== Zfp947 (Predicted gene, EG210853) in Mus musculus ==

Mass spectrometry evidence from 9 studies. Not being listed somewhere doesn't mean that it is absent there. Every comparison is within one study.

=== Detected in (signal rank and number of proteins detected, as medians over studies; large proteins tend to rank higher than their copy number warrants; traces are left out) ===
• mast cells; #670 of 6600 (1 study)
• bone marrow; #1600 of 6200 (1 study)
• subcutaneous white adipose tissue; #2000 of 6100 (1 study)
• stomach; #2200 of 7100 (1 study)
• cortical cultures (Mus musculus with Human alphaherpesvirus 1); #1900 of 4100 (1 study)
• cortical cultures; #2000 of 4200 (1 study)
• spinal cord neural stem cells; #2300 of 5400 (1 study)
• hematopoietic progenitor cells; #3500 of 6600 (1 study)
• Th17 cells; #3800 of 6000 (1 study)
• NIH-3T3 cells; #4200 of 6800 (1 study)

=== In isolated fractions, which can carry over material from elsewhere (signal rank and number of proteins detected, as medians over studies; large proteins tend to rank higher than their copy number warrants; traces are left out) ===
• gonadal white adipocytes, culture medium; #1400 of 6900 (1 study)

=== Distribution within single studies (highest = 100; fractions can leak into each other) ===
• bone marrow 100, subcutaneous white adipose tissue 97, stomach 94, spleen 46, down to brain 23

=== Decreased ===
• CMTR1 conditional knockout (Emx1-Cre) vs wild type [hippocampus of 10-week-old male mice]: 1.3× (n=4)
• IgE and IL-4 vs untreated [cultured primary mouse mast cells]: 1.5× (n=4)